## Zymomonas mobilis ZMO1824 (Nitrogenase protein alpha chain)

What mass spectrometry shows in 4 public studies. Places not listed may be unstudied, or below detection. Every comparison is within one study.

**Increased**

- minimal vs rich medium, anaerobic, stationary phase, in Zymomonas mobilis ZM4 cells grown in minimal medium with glucose vs Zymomonas mobilis ZM4 cells grown in rich medium with glucose: quantified only in MMG anaerobic stationary (n=3)
- ammonium-limited shift to N2 fixation (1 h) vs ammonium-replete control at 1 h, in anaerobic minimal-medium cultures of Zymomonas mobilis ZM4 grown on glucose: 1.8x (n=2)
- ammonium-limited shift to N2 fixation (2 h) vs ammonium-replete control at 2 h, in anaerobic minimal-medium cultures of Zymomonas mobilis ZM4 grown on glucose: 4.2x (n=2)
- 6 h vs first sample during ammonium-limited shift to N2 fixation, in anaerobic minimal-medium cultures of Zymomonas mobilis ZM4 grown on glucose: 8.8x (n=3)

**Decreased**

- oxygen exposure for 15 min vs anaerobic time zero, in Zymomonas mobilis ZM4 cultures in minimal glucose medium: 1.7x (n=3)
- oxygen exposure for 30 min vs anaerobic time zero, in Zymomonas mobilis ZM4 cultures in minimal glucose medium: 2.5x (n=3)
- oxygen exposure for 60 min vs anaerobic time zero, in Zymomonas mobilis ZM4 cultures in minimal glucose medium: 7.2x (n=3)
- oxygen exposure for 120 min vs anaerobic time zero, in Zymomonas mobilis ZM4 cultures in minimal glucose medium: 48x (n=3)
- 25% hydrolysate vs minimal medium, in Zymomonas mobilis ZM4 cultures grown anaerobically: 490x (n=3)
- 50% hydrolysate vs minimal medium, in Zymomonas mobilis ZM4 cultures grown anaerobically: 960x (n=3)
- 100% hydrolysate vs minimal medium, in Zymomonas mobilis ZM4 cultures grown anaerobically: quantified only in Minimal medium (n=3)